**Arabidopsis thaliana At2g03640 Nuclear transport factor 2 (NTF2) family protein with RNA binding (RRM-RBD-RNP motifs) domain**

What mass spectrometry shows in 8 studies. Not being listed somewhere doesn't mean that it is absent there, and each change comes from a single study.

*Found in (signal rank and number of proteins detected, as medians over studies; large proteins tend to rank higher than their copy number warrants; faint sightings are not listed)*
• mature pollen — rank 1200 of 3700 (1 study)
• whole plant — rank 2800 of 8500 (2 studies, 2200 to 3500)
• seedling — rank 2800 of 6100 (4 studies, 1100 to 3900)
• seed — rank 4300 of 7800 (1 study)

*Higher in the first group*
• 96 h white light vs 0 h (etiolated) — whole seedlings of Arabidopsis thaliana Col-0 grown 3 days in the dark — 1.6× (n=3)

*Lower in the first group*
• carbon starvation vs control with carbon — Arabidopsis thaliana Col-0 plants — 3.1× (n=4)
• carbon starvation vs control with carbon, in atg5 knockout — Arabidopsis thaliana plants — 2.7× (n=4)
• carbon starvation vs control with carbon, in atg7 knockout — Arabidopsis thaliana plants — 5.7× (n=4)
• carbon starvation vs control with carbon, in atg8 nine-gene mutant — Arabidopsis thaliana plants — 4.4× (n=4)